Title: Uncharacterized protein (CELE_F44G4.3), Caenorhabditis elegans [Q20413]

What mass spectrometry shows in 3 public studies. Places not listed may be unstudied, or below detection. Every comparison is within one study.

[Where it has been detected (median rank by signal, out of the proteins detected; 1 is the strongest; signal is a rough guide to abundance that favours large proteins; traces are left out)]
  whole body; rank 1800 of 5200 (2 studies, 240 to 3400)

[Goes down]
  whole L1 larvae of Caenorhabditis elegans (wild type N2); UV-B (60 mJ/cm2, 6 h) vs mock treatment: 4.2x (n=5)
  whole L1 larvae of Caenorhabditis elegans lin-52(n771) mutants; UV-B (60 mJ/cm2, 6 h) vs mock treatment: 4.2x (n=5)